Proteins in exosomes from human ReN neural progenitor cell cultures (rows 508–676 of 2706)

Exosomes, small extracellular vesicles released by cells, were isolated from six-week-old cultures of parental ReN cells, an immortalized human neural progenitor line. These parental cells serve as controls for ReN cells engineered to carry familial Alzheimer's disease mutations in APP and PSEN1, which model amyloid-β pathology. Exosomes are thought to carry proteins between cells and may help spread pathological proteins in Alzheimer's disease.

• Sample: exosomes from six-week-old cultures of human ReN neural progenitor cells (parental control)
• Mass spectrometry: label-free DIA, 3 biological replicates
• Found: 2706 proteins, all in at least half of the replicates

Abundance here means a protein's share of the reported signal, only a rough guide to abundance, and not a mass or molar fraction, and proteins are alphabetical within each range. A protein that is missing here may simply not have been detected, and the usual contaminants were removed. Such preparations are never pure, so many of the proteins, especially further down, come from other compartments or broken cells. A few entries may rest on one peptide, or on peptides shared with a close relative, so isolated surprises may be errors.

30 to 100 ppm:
• ACAT2 – Acetyl-CoA acetyltransferase, cytosolic
• ACLY – ATP-citrate synthase
• ACTL6A – Actin-like protein 6A
• ADAM10 – Disintegrin and metalloproteinase domain-containing protein 10
• ALDH8A1 – 2-aminomuconic semialdehyde dehydrogenase
• AOX1 – Aldehyde oxidase
• AP2A2/AP2A1 – AP-2 complex subunit alpha-2
• AP2M1 – AP-2 complex subunit mu
• ARL6IP1 – ADP-ribosylation factor-like protein 6-interacting protein 1
• ARPC2 – Actin-related protein 2/3 complex subunit 2
• ASL – Argininosuccinate lyase
• ATIC – Bifunctional purine biosynthesis protein ATIC
• BHMT – Betaine--homocysteine S-methyltransferase 1
• BLMH – Bleomycin hydrolase
• BNIP1 – Vesicle transport protein SEC20
• BUB3 – Mitotic checkpoint protein BUB3
• BZW1 – eIF5-mimic protein 2
• C4A/C4B – Complement C4-A
• CAP1 – Adenylyl cyclase-associated protein 1
• CAPN2 – Calpain-2 catalytic subunit
• CAPZA1 – F-actin-capping protein subunit alpha-1
• CAPZB – F-actin-capping protein subunit beta
• CCAR1 – Cell division cycle and apoptosis regulator protein 1
• CDC34/UBE2R2 – Ubiquitin-conjugating enzyme E2 R1
• CHD4/CHD5 – Chromodomain-helicase-DNA-binding protein 4
• CHST3 – Carbohydrate sulfotransferase 3
• CNP – 2',3'-cyclic-nucleotide 3'-phosphodiesterase
• COL11A1 – Collagen alpha-1(XI) chain
• COMP – Cartilage oligomeric matrix protein
• COPG1 – Coatomer subunit gamma-1
• COPS2 – COP9 signalosome complex subunit 2
• CPNE1 – Copine-1
• CSE1L – Exportin-2
• CSPG5 – Chondroitin sulfate proteoglycan 5
• CTNNA1 – Catenin alpha-1
• CTSD – Cathepsin D
• CYB5R3 – NADH-cytochrome b5 reductase 3
• DAG1 – Dystroglycan 1
• DCTN4 – Dynactin subunit 4
• DDOST – Dolichyl-diphosphooligosaccharide--protein glycosyltransferase 48 kDa subunit
• DHX9 – ATP-dependent RNA helicase A
• DIP2B – Disco-interacting protein 2 homolog B
• DNAJA2 – DnaJ homolog subfamily A member 2
• DPYSL5 – Dihydropyrimidinase-related protein 5
• DRAP1 – Dr1-associated corepressor
• DYNC1I2 – Cytoplasmic dynein 1 intermediate chain 2
• DYNC1LI2 – Cytoplasmic dynein 1 light intermediate chain 2
• EIF2B5 – Translation initiation factor eIF2B subunit epsilon
• EIF3I – Eukaryotic translation initiation factor 3 subunit I
• EIF3J – Eukaryotic translation initiation factor 3 subunit J
• EIF5B – Eukaryotic translation initiation factor 5B
• EPHB2 – Ephrin type-B receptor 2
• EXOC5 – Exocyst complex component 5
• FAH – Fumarylacetoacetase
• FDFT1 – Squalene synthase
• FSTL1 – Follistatin-related protein 1
• GAP43 – Neuromodulin
• GARS1 – Glycine--tRNA ligase
• GFUS – GDP-L-fucose synthase
• GLIPR2 – Golgi-associated plant pathogenesis-related protein 1
• GNA14/GNA11/GNAQ – Guanine nucleotide-binding protein subunit alpha-14
• GNAS – Guanine nucleotide-binding protein G(s) subunit alpha isoforms XLas
• GNL1 – Guanine nucleotide-binding protein-like 1
• GOT2 – Aspartate aminotransferase, mitochondrial
• GRWD1 – Glutamate-rich WD repeat-containing protein 1
• GYG1 – Glycogenin-1
• HAS1 – Hyaluronan synthase 1
• HEPACAM – Hepatic and glial cell adhesion molecule
• HLA-C – HLA class I histocompatibility antigen, C alpha chain
• HMGCS2/HMGCS1 – Hydroxymethylglutaryl-CoA synthase, mitochondrial
• HNRNPD – Heterogeneous nuclear ribonucleoprotein D0
• HNRNPR/SYNCRIP – Heterogeneous nuclear ribonucleoprotein R
• HSD17B10 – 3-hydroxyacyl-CoA dehydrogenase type-2
• HSD17B12 – Very-long-chain 3-oxoacyl-CoA reductase
• HSP90AA4P – Putative heat shock protein HSP 90-alpha A4
• HSPA9 – Stress-70 protein, mitochondrial
• HSPE1 – 10 kDa heat shock protein, mitochondrial
• HSPG2 – Basement membrane-specific heparan sulfate proteoglycan core protein
• HSPH1 – Heat shock protein 105 kDa
• HYOU1 – Hypoxia up-regulated protein 1
• IDH2 – Isocitrate dehydrogenase [NADP], mitochondrial
• IGFBP5 – Insulin-like growth factor-binding protein 5
• ITGB5 – Integrin beta-5
• ITGB8 – Integrin beta-8
• IWS1 – Protein IWS1 homolog
• JAM3 – Junctional adhesion molecule C
• LAMA1 – Laminin subunit alpha-1
• LAMA5 – Laminin subunit alpha-5
• LMNA – Prelamin-A/C
• LRP1 – Prolow-density lipoprotein receptor-related protein 1
• LSS – Lanosterol synthase
• MACF1 – Microtubule-actin cross-linking factor 1, isoforms 1/2/3/4/5
• MAP2 – Microtubule-associated protein 2
• MDH1 – Malate dehydrogenase, cytoplasmic
• MFAP1 – Microfibrillar-associated protein 1
• MRC2 – C-type mannose receptor 2
• MYL12B/MYL12A – Myosin regulatory light chain 12B
• NOP56 – Nucleolar protein 56
• NUDC – Nuclear migration protein nudC
• PAF1 – RNA polymerase II-associated factor 1 homolog
• PAFAH1B1 – Platelet-activating factor acetylhydrolase IB subunit beta
• PCCA – Propionyl-CoA carboxylase alpha chain, mitochondrial
• PFN1 – Profilin-1
• PLEC – Plectin
• PLP1 – Myelin proteolipid protein
• PLXNB2 – Plexin-B2
• POLR1C – DNA-directed RNA polymerases I and III subunit RPAC1
• PPP1CB – Serine/threonine-protein phosphatase PP1-beta catalytic subunit
• PRCP – Lysosomal Pro-X carboxypeptidase
• PSMA5 – Proteasome subunit alpha type-5
• PSMD13 – 26S proteasome non-ATPase regulatory subunit 13
• PSMD14 – 26S proteasome non-ATPase regulatory subunit 14
• QDPR – Dihydropteridine reductase
• RAB11B – Ras-related protein Rab-11B
• RAB33B – Ras-related protein Rab-33B
• RAB6A/RAB6B – Ras-related protein Rab-6A
• RALA/RALB – Ras-related protein Ral-A
• RARS1 – Arginine--tRNA ligase, cytoplasmic
• RBP1 – Retinol-binding protein 1
• RCC1 – Regulator of chromosome condensation
• RCC2 – Protein RCC2
• RCN1 – Reticulocalbin-1
• RPL13 – Large ribosomal subunit protein eL13
• RPL17 – Large ribosomal subunit protein uL22
• RPL21 – Large ribosomal subunit protein eL21
• RPL23A – Large ribosomal subunit protein uL23
• RPL26/RPL26L1 – Large ribosomal subunit protein uL24
• RPL32 – Large ribosomal subunit protein eL32
• RPL35 – Large ribosomal subunit protein uL29
• RPL35A – Large ribosomal subunit protein eL33
• RPL4 – Large ribosomal subunit protein uL4
• RPL8 – Large ribosomal subunit protein uL2
• RPLP1 – Large ribosomal subunit protein P1
• RPS7 – Small ribosomal subunit protein eS7
• RTCB – RNA-splicing ligase RtcB homolog
• SARS1 – Serine--tRNA ligase, cytoplasmic
• SCRIB – Protein scribble homolog
• SERPINH1 – Serpin H1
• SEZ6 – Seizure protein 6 homolog
• SHMT2 – Serine hydroxymethyltransferase, mitochondrial
• SLC1A5 – Neutral amino acid transporter B(0)
• SMARCE1 – SWI/SNF-related matrix-associated actin-dependent regulator of chromatin subfamily E member 1
• SND1 – Staphylococcal nuclease domain-containing protein 1
• SSB – Lupus La protein
• STRAP – Serine-threonine kinase receptor-associated protein
• TALDO1 – Transaldolase
• TBCB – Tubulin-folding cofactor B
• TFG – Protein TFG
• TFRC – Transferrin receptor protein 1
• THBS3 – Thrombospondin-3
• THBS4 – Thrombospondin-4
• THY1 – Thy-1 membrane glycoprotein
• TMED10 – Transmembrane emp24 domain-containing protein 10
• TNPO1 – Transportin-1
• TPM4 – Tropomyosin alpha-4 chain
• TUFM – Elongation factor Tu, mitochondrial
• UBR4 – E3 ubiquitin-protein ligase UBR4
• USP5 – Ubiquitin carboxyl-terminal hydrolase 5
• UTP25 – U3 small nucleolar RNA-associated protein 25 homolog
• VPS35 – Vacuolar protein sorting-associated protein 35
• WDR1 – WD repeat-containing protein 1
• Y-FGCZCont00301 – P81644 SWISS-PROT:P81644 (Bos taurus) Apolipoprotein A-II precursor
• Y-FGCZCont00322 – Q28194 TREMBL:Q28194 (Bos taurus) Thrombospondin-1
• Y-FGCZCont00454 – ENSEMBL:ENSBTAP00000038329 (Bos taurus) 9 kDa protein
• Y-FGCZCont00455 – REFSEQ:XP_001252647 (Bos taurus) similar to endopin 2B
• Y-FGCZCont00461 – ENSEMBL:ENSBTAP00000018229 (Bos taurus) 54 kDa protein
• Y-FGCZCont00478 – REFSEQ:XP_585019 (Bos taurus) similar to afamin
• Y-FGCZCont00492
• ZNF622 – Cytoplasmic 60S subunit biogenesis factor ZNF622